LOC100778498 Proteasome subunit beta, Glycine max

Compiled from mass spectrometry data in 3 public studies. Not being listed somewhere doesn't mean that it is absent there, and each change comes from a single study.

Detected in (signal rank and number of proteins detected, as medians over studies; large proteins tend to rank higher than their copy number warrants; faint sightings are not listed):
root | no. 440 of 5500 (1 study)
radicle | no. 350 of 3100 (1 study)
leaf | no. 560 of 850 (1 study)

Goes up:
leaves of soybean plants (Glycine max); Tetranychus urticae infestation (21 days) vs not infested: 2.5× (n=3)